gapA Glyceraldehyde-3-phosphate dehydrogenase, Citrobacter rodentium

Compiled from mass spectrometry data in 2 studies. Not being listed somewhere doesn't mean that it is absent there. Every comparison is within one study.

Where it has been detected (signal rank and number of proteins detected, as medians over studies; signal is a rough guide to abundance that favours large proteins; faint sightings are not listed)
colon epithelium (Mus musculus with Citrobacter rodentium) [no. 2100 of 6300 (1 study)]

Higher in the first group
EpCAM+ colonic epithelial cells sorted from distal colon of C57BL/6 mice; wild-type C. rodentium-attached cells (6 dpi) vs uninfected: 21x (n=3)
EpCAM+ colonic epithelial cells sorted from distal colon of C57BL/6 mice; CRM12 C. rodentium-attached cells (6 dpi) vs uninfected: 7x (n=3)
EpCAM+ colonic epithelial cells sorted from distal colon of C57BL/6 mice; C. rodentium-attached vs non-attached cells, wild-type infection at 6 dpi: 14x (n=3)
EpCAM+ colonic epithelial cells sorted from distal colon of C57BL/6 mice; C. rodentium-attached vs non-attached cells, CRM12 infection at 6 dpi: 4.2x (n=3)